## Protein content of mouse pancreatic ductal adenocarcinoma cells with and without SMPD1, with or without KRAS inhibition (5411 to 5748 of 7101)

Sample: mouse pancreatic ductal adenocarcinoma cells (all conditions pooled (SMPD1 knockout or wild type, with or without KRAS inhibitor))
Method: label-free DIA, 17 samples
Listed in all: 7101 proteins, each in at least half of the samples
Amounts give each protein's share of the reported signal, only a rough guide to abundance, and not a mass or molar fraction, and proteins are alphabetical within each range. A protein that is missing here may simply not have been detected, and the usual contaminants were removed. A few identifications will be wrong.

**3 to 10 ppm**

| gene | accession | description |
| --- | --- | --- |
| Aar2 | Q9D2V5 | Protein AAR2 homolog |
| Abl2 | Q4JIM5 | Tyrosine-protein kinase ABL2 |
| Actr8 | Q8R2S9 | Actin-related protein 8 |
| Adat3 | Q6PAT0 | Probable inactive tRNA-specific adenosine deaminase-like protein 3 |
| Adgre5 | Q9Z0M6 | Adhesion G protein-coupled receptor E5 |
| Afap1 | Q80YS6 | Actin filament-associated protein 1 |
| Ahdc1 | Q6PAL7 | Transcription factor Gibbin |
| Ak1 | Q9R0Y5 | Adenylate kinase isoenzyme 1 |
| Ambra1 | A2AH22 | Activating molecule in BECN1-regulated autophagy protein 1 |
| Ankrd40 | Q5SUE8 | Ankyrin repeat domain-containing protein 40 |
| Anks3 | Q9CZK6 | Ankyrin repeat and SAM domain-containing protein 3 |
| Arb2a | Q3TNH5 | Cotranscriptional regulator ARB2A |
| Arfip2 | Q8K221 | Arfaptin-2 |
| Arid4b | A2CG63 | AT-rich interactive domain-containing protein 4B |
| Arl15 | Q8BGR6 | ADP-ribosylation factor-like protein 15 |
| Arl4c | P61208 | ADP-ribosylation factor-like protein 4C |
| Arl6ip4 | Q9JM93 | ADP-ribosylation factor-like protein 6-interacting protein 4 |
| Arl6ip6 | Q8BH07 | ADP-ribosylation factor-like protein 6-interacting protein 6 |
| Arvcf | P98203 | Splicing regulator ARVCF |
| Atg12 | Q9CQY1 | Ubiquitin-like protein ATG12 |
| Atg2a | Q6P4T0 | Autophagy-related protein 2 homolog A |
| Atp11c | Q9QZW0 | Phospholipid-transporting ATPase 11C |
| Avpi1 | Q9D7H4 | Arginine vasopressin-induced protein 1 |
| B3galt6 | Q91Z92 | Beta-1,3-galactosyltransferase 6 |
| B4galt1 | P15535 | Beta-1,4-galactosyltransferase 1 |
| Banp | Q8VBU8 | Protein BANP |
| Bap1 | Q99PU7 | Ubiquitin carboxyl-terminal hydrolase BAP1 |
| Bcar3 | Q9QZK2 | Breast cancer anti-estrogen resistance protein 3 homolog |
| Bckdk | O55028 | Branched-chain alpha-ketoacid dehydrogenase kinase |
| Bcl9 | Q9D219 | B-cell CLL/lymphoma 9 protein |
| Bend3 | Q6PAL0 | BEN domain-containing protein 3 |
| Bet1l | O35153 | BET1-like protein |
| Bub1b | Q9Z1S0 | Mitotic checkpoint serine/threonine-protein kinase BUB1 beta |
| Bud23 | Q9CY21 | 18S rRNA (guanine-N(7))-methyltransferase |
| C1galt1c1 | Q9JMG2 | C1GALT1-specific chaperone 1 |
| C2cd2l | Q80X80 | Phospholipid transfer protein C2CD2L |
| Camsap1 | A0A0A0MQE5 | Isoform of A2AHC3, Calmodulin regulated spectrin-associated protein 1 |
| Casp2 | P29594 | Caspase-2 |
| Casp9 | Q8C3Q9 | Caspase-9 |
| Cavin3 | Q91VJ2 | Caveolae-associated protein 3 |
| Ccdc127 | Q3TC33 | Coiled-coil domain-containing protein 127 |
| Ccdc174 | Q3U155 | Coiled-coil domain-containing protein 174 |
| Ccdc85b | Q6PDY0 | Coiled-coil domain-containing protein 85B |
| Ccdc85c | E9Q6B2 | Coiled-coil domain-containing protein 85C |
| Ccnb1 | P24860 | G2/mitotic-specific cyclin-B1 |
| Cdkal1 | Q91WE6 | Threonylcarbamoyladenosine tRNA methylthiotransferase |
| Cdpf1 | Q8R3A2 | Cysteine-rich DPF motif domain-containing protein 1 |
| Cenpt | Q3TJM4 | Centromere protein T |
| Chd8 | Q09XV5 | Chromodomain-helicase-DNA-binding protein 8 |
| Chpt1 | Q8C025 | Cholinephosphotransferase 1 |
| Chuk | Q60680 | Inhibitor of nuclear factor kappa-B kinase subunit alpha |
| Cib1 | Q9Z0F4 | Calcium and integrin-binding protein 1 |
| Clcn3 | P51791 | H(+)/Cl(-) exchange transporter 3 |
| Clec2d | Q91V08 | C-type lectin domain family 2 member D |
| Clptm1l | Q8BXA5 | Lipid scramblase CLPTM1L |
| Cntnap1 | O54991 | Contactin-associated protein 1 |
| Coa5 | Q99M07 | Cytochrome c oxidase assembly factor 5 |
| Crbn | Q8C7D2 | Protein cereblon |
| Crls1 | Q80ZM8 | Cardiolipin synthase (CMP-forming) |
| Crocc | Q8CJ40 | Rootletin |
| Ctdspl | P58465 | CTD small phosphatase-like protein |
| Ctu2 | Q3U308 | Cytoplasmic tRNA 2-thiolation protein 2 |
| Dcaf5 | Q80T85 | DDB1- and CUL4-associated factor 5 |
| Dctd | Q8K2D6 | Deoxycytidylate deaminase |
| Ddx55 | Q6ZPL9 | ATP-dependent RNA helicase DDX55 |
| Dgkz | Q80UP3 | Diacylglycerol kinase zeta |
| Dmac2l | Q9CRA7 | ATP synthase subunit s, mitochondrial |
| Dnttip1 | Q99LB0 | Deoxynucleotidyltransferase terminal-interacting protein 1 |
| Dpcd | Q8BPA8 | Protein DPCD |
| Dpy19l1 | A6X919 | Protein C-mannosyl-transferase DPY19L1 |
| Dtnbp1 | Q91WZ8 | Dysbindin |
| Dynlt3 | P56387 | Dynein light chain Tctex-type 3 |
| Ect2 | Q07139 | Protein ECT2 |
| Eif2ak3 | Q9Z2B5 | Eukaryotic translation initiation factor 2-alpha kinase 3 |
| Elmod2 | Q8BGF6 | ELMO domain-containing protein 2 |
| Eola1 | Q9D1F3 | Protein EOLA1 |
| Epm2aip1 | Q8VEH5 | EPM2A-interacting protein 1 |
| Exog | Q8C163 | Nuclease EXOG, mitochondrial |
| Faim | Q9WUD8 | Fas apoptotic inhibitory molecule 1 |
| Fam110c | Q8VE94 | Protein FAM110C |
| Fam171a2 | A2A699 | Protein FAM171A2 |
| Fam193a | M0QWZ1 | Isoform of Q8CGI1, Family with sequence homology 193, member A |
| Fam20b | Q8VCS3 | Glycosaminoglycan xylosylkinase |
| Fars2 | Q99M01 | Phenylalanine--tRNA ligase, mitochondrial |
| Fbxl15 | Q91W61 | F-box/LRR-repeat protein 15 |
| Fcf1 | Q9CTH6 | rRNA-processing protein FCF1 homolog |
| Fem1b | Q9Z2G0 | Protein fem-1 homolog B |
| Flcn | Q8QZS3 | Folliculin |
| Fntb | Q8K2I1 | Protein farnesyltransferase subunit beta |
| Focad | A2AKG8 | Focadhesin |
| Fra10ac1 | Q8BP78 | Protein FRA10AC1 homolog |
| Frmd4b | Q920B0 | FERM domain-containing protein 4B |
| Gabpb1 | Q00420 | GA-binding protein subunit beta-1 |
| Galnt4 | O08832 | Polypeptide N-acetylgalactosaminyltransferase 4 |
| Gcfc2 | Q8BKT3 | Intron Large complex component GCFC2 |
| Gdpd3 | Q99LY2 | Lysophospholipase D GDPD3 |
| Ggct | Q9D7X8 | Gamma-glutamylcyclotransferase |
| Ggps1 | Q9WTN0 | Geranylgeranyl pyrophosphate synthase |
| Ghdc | Q99J23 | GH3 domain-containing protein |
| Gigyf1 | Q99MR1 | GRB10-interacting GYF protein 1 |
| Gjb4 | Q02738 | Gap junction beta-4 protein |
| Glrx2 | Q923X4 | Glutaredoxin-2, mitochondrial |
| Gm21992 | F7BGR7 | Gm21992 readthrough, Predicted gene 21992 |
| Gm55359 | A0A2I3BQS8 | Predicted gene, 55359 |
| Gnl3l | Q6PGG6 | Guanine nucleotide-binding protein-like 3-like protein |
| Gon7 | P0C8B4 | EKC/KEOPS complex subunit GON7 |
| Gpat3 | Q8C0N2 | Glycerol-3-phosphate acyltransferase 3 |
| Gpbp1 | Q6NXH3 | Vasculin |
| Gtpbp3 | Q923K4 | 5-taurinomethyluridine-[tRNA] synthase subunit GTPB3, mitochondrial |
| Haus5 | Q9D786 | HAUS augmin-like complex subunit 5 |
| Hdac7 | Q8C2B3 | Histone deacetylase 7 |
| Hebp1 | Q9R257 | Heme-binding protein 1 |
| Hectd3 | Q3U487 | E3 ubiquitin-protein ligase HECTD3 |
| Hectd4 | E9Q2E4 | HECT domain E3 ubiquitin protein ligase 4 |
| Hemk2 | Q6SKR2 | Methyltransferase HEMK2 |
| Herc2 | Q4U2R1 | E3 ubiquitin-protein ligase HERC2 |
| Hhex | P43120 | Hematopoietically-expressed homeobox protein Hhex |
| Hif1an | Q8BLR9 | Hypoxia-inducible factor 1-alpha inhibitor |
| Hint3 | Q9CPS6 | Adenosine 5'-monophosphoramidase HINT3 |
| Hmmr | Q00547 | Hyaluronan mediated motility receptor |
| Hnf4a | P49698 | Hepatocyte nuclear factor 4-alpha |
| Hpdl | Q8K248 | 4-hydroxyphenylpyruvate dioxygenase-like protein |
| Hps6 | Q8BLY7 | BLOC-2 complex member HPS6 |
| Ica1 | P97411 | Islet cell autoantigen 1 |
| Ifi27l2b | Q8VC49 | Interferon alpha-inducible protein 27-like protein 2B |
| Ift20 | Q61025 | Intraflagellar transport protein 20 homolog |
| Igsf9 | Q05BQ1 | Protein turtle homolog A |
| Il10rb | Q61190 | Interleukin-10 receptor subunit beta |
| Il1rn | P25085 | Interleukin-1 receptor antagonist protein |
| Inava | Q7TN12 | Innate immunity activator protein |
| Ing3 | Q8VEK6 | Inhibitor of growth protein 3 |
| Inpp5j | P59644 | Phosphatidylinositol 4,5-bisphosphate 5-phosphatase A |
| Ivns1abp | Q920Q8 | Influenza virus NS1A-binding protein homolog |
| Jtb | O88824 | Protein JTB |
| Kbtbd4 | Q8R179 | Kelch repeat and BTB domain-containing protein 4 |
| Kcnn4 | O89109 | Intermediate conductance calcium-activated potassium channel protein 4 |
| Kctd5 | Q8VC57 | BTB/POZ domain-containing protein KCTD5 |
| Kiaa1549 | Q68FD9 | UPF0606 protein KIAA1549 |
| Kif1b | Q60575 | Kinesin-like protein KIF1B |
| Kif3a | P28741 | Kinesin-like protein KIF3A |
| Kif3b | Q61771 | Kinesin-like protein KIF3B |
| Klhl9 | Q6ZPT1 | Kelch-like protein 9 |
| Kmt2d | Q6PDK2 | Histone-lysine N-methyltransferase 2D |
| Kyat3 | Q71RI9 | Kynurenine--oxoglutarate transaminase 3 |
| L2hgdh | Q91YP0 | L-2-hydroxyglutarate dehydrogenase, mitochondrial |
| L3mbtl2 | P59178 | Lethal(3)malignant brain tumor-like protein 2 |
| Lcor | A0A571BF12 | Isoform of Q6ZPI3, Ligand dependent nuclear receptor corepressor |
| Leng8 | Q8CBY3 | Leukocyte receptor cluster member 8 homolog |
| Limd2 | Q8BGB5 | LIM domain-containing protein 2 |
| Lmbrd2 | Q8C561 | G-protein coupled receptor-associated protein LMBRD2 |
| Loxl4 | Q924C6 | Lysyl oxidase homolog 4 |
| Lpin1 | A0A1Y7VLN4 | Isoform of Q91ZP3, phosphatidate phosphatase |
| Lrrc41 | Q8K1C9 | Leucine-rich repeat-containing protein 41 |
| Lrrc57 | Q9D1G5 | Leucine-rich repeat-containing protein 57 |
| Lrrc58 | Q3UGP9 | Leucine-rich repeat-containing protein 58 |
| Lrrk1 | Q3UHC2 | Leucine-rich repeat serine/threonine-protein kinase 1 |
| Lyrm7 | Q9DA03 | Complex III assembly factor LYRM7 |
| Maco1 | Q7TQE6 | Macoilin |
| Madd | Q80U28 | MAP kinase-activating death domain protein |
| Maf1 | Q9D0U6 | Repressor of RNA polymerase III transcription MAF1 homolog |
| Man1b1 | A2AJ15 | Endoplasmic reticulum mannosyl-oligosaccharide 1,2-alpha-mannosidase |
| Man2c1 | Q91W89 | Alpha-mannosidase 2C1 |
| Mapk8 | A6P3E4 | Isoform of Q91Y86, Stress-activated protein kinase JNK |
| Mapre2 | Q8R001 | Microtubule-associated protein RP/EB family member 2 |
| Mapt | P10637 | Microtubule-associated protein tau |
| Mau2 | Q9D2X5 | MAU2 chromatid cohesion factor homolog |
| Maz | P56671 | Myc-associated zinc finger protein |
| Mbd1 | Q9Z2E2 | Methyl-CpG-binding domain protein 1 |
| Mcm3ap | Q9WUU9 | Germinal-center associated nuclear protein |
| Men1 | O88559 | Menin |
| Mfap3 | Q922T2 | Microfibril-associated glycoprotein 3 |
| Mid1 | O70583 | E3 ubiquitin-protein ligase Midline-1 |
| Mief1 | Q8BGV8 | Mitochondrial dynamics protein MID51 |
| Mpp2 | Q9WV34 | MAGUK p55 subfamily member 2 |
| Mrpl20 | Q9CQL4 | Large ribosomal subunit protein bL20m |
| Mrpl35 | Q9CQL6 | Large ribosomal subunit protein bL35m |
| Mst1r | Q62190 | Macrophage-stimulating protein receptor |
| Mthfd2l | D3YZG8 | Bifunctional methylenetetrahydrofolate dehydrogenase/cyclohydrolase 2, mitochondrial |
| Mthfsl | L7N466 | 5-formyltetrahydrofolate cyclo-ligase |
| Mtm1 | Q9Z2C5 | Myotubularin |
| Mtmr1 | Q9Z2C4 | Phosphatidylinositol-3-phosphate phosphatase MTMR1 |
| Mtmr14 | Q8VEL2 | Phosphatidylinositol-3,5-bisphosphate 3-phosphatase MTMR14 |
| Mtmr9 | Q9Z2D0 | Myotubularin-related protein 9 |
| Mtnd4 | P03911 | NADH-ubiquinone oxidoreductase chain 4 |
| Myd88 | P22366 | Myeloid differentiation primary response protein MyD88 |
| Naa30 | Q8CES0 | N-alpha-acetyltransferase 30 |
| Nab2 | Q61127 | NGFI-A-binding protein 2 |
| Nadk | P58058 | NAD kinase |
| Nbn | Q9R207 | Nibrin |
| Ncapd3 | Q6ZQK0 | Condensin-2 complex subunit D3 |
| Ncoa2 | Q61026 | Nuclear receptor coactivator 2 |
| Ncoa3 | Q05BA5 | Isoform of O09000, Nuclear receptor coactivator |
| Ndel1 | Q9ERR1 | Nuclear distribution protein nudE-like 1 |
| Ndst1 | Q3UHN9 | Bifunctional heparan sulfate N-deacetylase/N-sulfotransferase 1 |
| Nfkbia | Q9Z1E3 | NF-kappa-B inhibitor alpha |
| Nme4 | Q9WV84 | Nucleoside diphosphate kinase, mitochondrial |
| Nmnat3 | Q99JR6 | Nicotinamide/nicotinic acid mononucleotide adenylyltransferase 3 |
| Nom1 | Q3UFM5 | Nucleolar MIF4G domain-containing protein 1 |
| Pam | P97467 | Peptidyl-glycine alpha-amidating monooxygenase |
| Pcmtd1 | P59913 | Protein-L-isoaspartate O-methyltransferase domain-containing protein 1 |
| Pcsk6 | E9Q4D0 | Isoform of F6XJP7, Proprotein convertase subtilisin/kexin type 6 |
| Pde5a | Q8CG03 | cGMP-specific 3',5'-cyclic phosphodiesterase |
| Pdf | S4R2K0 | Peptide deformylase, mitochondrial |
| Pex1 | Q5BL07 | Peroxisomal ATPase PEX1 |
| Pex6 | Q99LC9 | Peroxisomal ATPase PEX6 |
| Phka2 | Q8BWJ3 | Phosphorylase b kinase regulatory subunit alpha, liver isoform |
| Phlda2 | O08969 | Pleckstrin homology-like domain family A member 2 |
| Pi4kb | Q8BKC8 | Phosphatidylinositol 4-kinase beta |
| Pigx | Q99LV7 | GPI alpha-1,4-mannosyltransferase I, stabilizing subunit |
| Pik3ca | P42337 | Phosphatidylinositol 4,5-bisphosphate 3-kinase catalytic subunit alpha isoform |
| Pik3cb | Q8BTI9 | Phosphatidylinositol 4,5-bisphosphate 3-kinase catalytic subunit beta isoform |
| Pik3r1 | P26450 | Phosphatidylinositol 3-kinase regulatory subunit alpha |
| Pja2 | Q80U04 | E3 ubiquitin-protein ligase Praja-2 |
| Plk1 | Q07832 | Serine/threonine-protein kinase PLK1 |
| Pnisr | A2AJT4 | Arginine/serine-rich protein PNISR |
| Pold3 | Q9EQ28 | DNA polymerase delta subunit 3 |
| Polr3c | Q9D483 | DNA-directed RNA polymerase III subunit RPC3 |
| Polr3d | Q91WD1 | DNA-directed RNA polymerase III subunit RPC4 |
| Polr3h | Q9D2C6 | DNA-directed RNA polymerase III subunit RPC8 |
| Pomgnt2 | Q8BW41 | Protein O-linked-mannose beta-1,4-N-acetylglucosaminyltransferase 2 |
| Pop4 | Q9CR08 | Ribonuclease P protein subunit p29 |
| Ppm1l | Q8BHN0 | Protein phosphatase 1L |
| Ppp2r5b | Q6PD28 | Serine/threonine-protein phosphatase 2A 56 kDa regulatory subunit beta isoform |
| Ppt1 | O88531 | Palmitoyl-protein thioesterase 1 |
| Prcp | Q7TMR0 | Lysosomal Pro-X carboxypeptidase |
| Ptcd1 | Q8C2E4 | Pentatricopeptide repeat-containing protein 1, mitochondrial |
| Ptpn14 | Q62130 | Tyrosine-protein phosphatase non-receptor type 14 |
| Pus10 | Q9D3U0 | tRNA pseudouridine synthase Pus10 |
| Q8VE95 | Q8VE95 | UPF0598 protein C8orf82 homolog |
| R3hdm1 | E9Q9Q2 | R3H domain containing 1 |
| Rab13 | Q9DD03 | Ras-related protein Rab-13 |
| Rab30 | D3YV16 | Isoform of Q923S9, RAB30, member RAS oncogene family |
| Rab4a | P56371 | Ras-related protein Rab-4A |
| Rad1 | Q9QWZ1 | Cell cycle checkpoint protein RAD1 |
| Ralgps2 | Q9ERD6 | Ras-specific guanine nucleotide-releasing factor RalGPS2 |
| Rap1gap2 | Q5SVL6 | Rap1 GTPase-activating protein 2 |
| Rap2a | Q80ZJ1 | Ras-related protein Rap-2a |
| Rapgef1 | Q3UHC1 | Isoform of A0A5F8MPI9, Rap guanine nucleotide exchange factor (GEF) 1 |
| Rassf6 | Q80UQ2 | Ras association domain-containing protein 6 |
| Rbis | Q0VG62 | Ribosomal biogenesis factor |
| Rbm12b2 | Q66JV4 | RNA-binding protein 12B-B |
| Reep4 | Q8K072 | Receptor expression-enhancing protein 4 |
| Reps1 | O54916 | RalBP1-associated Eps domain-containing protein 1 |
| Rfx5 | Q9JL61 | DNA-binding protein Rfx5 |
| Rhbdf1 | Q6PIX5 | Inactive rhomboid protein 1 |
| Riok1 | Q922Q2 | Serine/threonine-protein kinase RIO1 |
| Riox1 | Q9JJF3 | Ribosomal oxygenase 1 |
| Rmc1 | Q8VC42 | Regulator of MON1-CCZ1 complex |
| Rnf121 | Q8R1Z9 | E3 ubiquitin ligase Rnf121 |
| Rnf4 | Q9QZS2 | E3 ubiquitin-protein ligase RNF4 |
| Rnf6 | Q9DBU5 | E3 ubiquitin-protein ligase RNF6 |
| Rpusd4 | Q9CWX4 | Pseudouridylate synthase RPUSD4, mitochondrial |
| Rrp8 | Q9DB85 | Ribosomal RNA-processing protein 8 |
| Rtkn | Q8C6B2 | Rhotekin |
| Rusf1 | A0A0R4J0B5 | Isoform of Q91W34, RUS family member 1 |
| S100a3 | P62818 | Protein S100-A3 |
| Saraf | Q8R3Q0 | Store-operated calcium entry-associated regulatory factor |
| Scrn3 | Q3TMH2 | Secernin-3 |
| Sdad1 | Q80UZ2 | Protein SDA1 homolog |
| Selenot | P62342 | Thioredoxin reductase-like selenoprotein T |
| Sgpp1 | Q9JI99 | Sphingosine-1-phosphate phosphatase 1 |
| Sik3 | Q6P4S6 | Serine/threonine-protein kinase SIK3 |
| Ska3 | Q8C263 | SKA complex subunit 3 |
| Slc20a2 | Q80UP8 | Sodium-dependent phosphate transporter 2 |
| Slc25a32 | Q8BMG8 | Solute carrier family 25 member 32 |
| Slc25a45 | Q8CFJ7 | Solute carrier family 25 member 45 |
| Slc5a3 | Q9JKZ2 | Sodium/myo-inositol cotransporter |
| Smn1 | P97801 | Survival motor neuron protein |
| Snx24 | Q9CRB0 | Sorting nexin-24 |
| Spg7 | Q3ULF4 | Mitochondrial inner membrane m-AAA protease component paraplegin |
| Srgap1 | Q91Z69 | SLIT-ROBO Rho GTPase-activating protein 1 |
| Stard7 | Q8R1R3 | StAR-related lipid transfer protein 7, mitochondrial |
| Stxbp4 | Q9WV89 | Syntaxin-binding protein 4 |
| Supt20h | Q7TT00 | Transcription factor SPT20 homolog |
| Taf2 | B9EJX5 | Isoform of Q8C176, Transcription initiation factor TFIID subunit 2 |
| Taf5 | F8VPY2 | Isoform of Q8C092, TATA-box binding protein associated factor 5 |
| Tango2 | P54797 | Transport and Golgi organization 2 homolog |
| Tapbp | Q9R233 | Tapasin |
| Tarbp1 | E9Q368 | tRNA (guanosine(18)-2'-O)-methyltransferase TARBP1 |
| Tbc1d9b | Q5SVR0 | TBC1 domain family member 9B |
| Tcf12 | Q61286 | Transcription factor 12 |
| Tcf3 | P15806 | Transcription factor E2-alpha |
| Tfap4 | Q9JIZ5 | Activator protein 4 |
| Tgs1 | Q923W1 | Trimethylguanosine synthase |
| Thap11 | Q9JJD0 | THAP domain-containing protein 11 |
| Timm17b | Q9Z0V7 | Mitochondrial import inner membrane translocase subunit Tim17-B |
| Timmdc1 | Q8BUY5 | Complex I assembly factor TIMMDC1, mitochondrial |
| Tm2d2 | Q8R0I4 | TM2 domain-containing protein 2 |
| Tmem126b | Q9D1R1 | Complex I assembly factor TMEM126B, mitochondrial |
| Tmem131 | O70472 | Transmembrane protein 131 |
| Tmem176a | Q9DCS1 | Transmembrane protein 176A |
| Tmem186 | Q9CR76 | Transmembrane protein 186 |
| Tmem62 | Q8BXJ9 | Transmembrane protein 62 |
| Tor3a | Q9ER38 | Torsin-3A |
| Tpmt | O55060 | Thiopurine S-methyltransferase |
| Trappc2l | Q9JME7 | Trafficking protein particle complex subunit 2-like protein |
| Trim59 | Q922Y2 | Tripartite motif-containing protein 59 |
| Trp53rka | Q5U452 | non-specific serine/threonine protein kinase |
| Tsc2 | Q61037 | Tuberin |
| Tsc22d3 | Q9Z2S7 | TSC22 domain family protein 3 |
| Ttf2 | Q5NC05 | Transcription termination factor 2 |
| Tubgcp2 | Q921G8 | Gamma-tubulin complex component 2 |
| Txlng | Q8BHN1 | Gamma-taxilin |
| Txnip | Q8BG60 | Thioredoxin-interacting protein |
| Txnrd3 | Q99MD6 | Thioredoxin reductase 3 |
| Ube2s | Q921J4 | Ubiquitin-conjugating enzyme E2 S |
| Ufsp1 | Q9CZP0 | Ufm1-specific protease 1 |
| Ugcg | O88693 | Ceramide glucosyltransferase |
| Ugt1a6 | Q64435 | UDP-glucuronosyltransferase 1A6 |
| Upf3b | Q3ULL6 | UPF3 regulator of nonsense transcripts homolog B (yeast) |
| Uros | P51163 | Uroporphyrinogen-III synthase |
| Usp3 | Q91W36 | Ubiquitin carboxyl-terminal hydrolase 3 |
| Usp36 | B1AQJ2 | Ubiquitin carboxyl-terminal hydrolase 36 |
| Usp45 | Q8K387 | Ubiquitin carboxyl-terminal hydrolase 45 |
| Utp25 | Q8BTT6 | U3 small nucleolar RNA-associated protein 25 homolog |
| Virma | A2AIV2 | Protein virilizer homolog |
| Vkorc1 | Q9CRC0 | Vitamin K epoxide reductase complex subunit 1 |
| Wdfy3 | Q6VNB8 | WD repeat and FYVE domain-containing protein 3 |
| Wdr35 | Q8BND3 | WD repeat-containing protein 35 |
| Wdr44 | Q6NVE8 | WD repeat-containing protein 44 |
| Wdr83 | Q9DAJ4 | WD repeat domain-containing protein 83 |
| Wdtc1 | Q80ZK9 | WD and tetratricopeptide repeats protein 1 |
| Wnk4 | Q80UE6 | Serine/threonine-protein kinase WNK4 |
| Yeats4 | Q9CR11 | YEATS domain-containing protein 4 |
| Yif1a | Q91XB7 | Protein YIF1A |
| Ythdc2 | B2RR83 | 3'-5' RNA helicase YTHDC2 |
| Zbtb7b | Q64321 | Zinc finger and BTB domain-containing protein 7B |
| Zc3h10 | Q8R205 | Zinc finger CCCH domain-containing protein 10 |
| Zcrb1 | Q9CZ96 | Zinc finger CCHC-type and RNA-binding motif-containing protein 1 |
| Zfp825 | A0A1Y7VK00 | Zinc finger protein 825 |
| Zfp869 | Q9DC47 | Zinc finger protein 869 |
| Zfp871 | G5E905 | Zinc finger protein 871 |
| Zfyve19 | Q9DAZ9 | Abscission/NoCut checkpoint regulator |
| Zhx2 | Q8C0C0 | Zinc fingers and homeoboxes protein 2 |
| Zmym2 | Q9CU65 | Zinc finger MYM-type protein 2 |
| Znf263 | Q8CF60 | Zinc finger protein 263 |
| Znf281 | Q99LI5 | Zinc finger protein 281 |
| Znf703 | P0CL69 | Zinc finger protein 703 |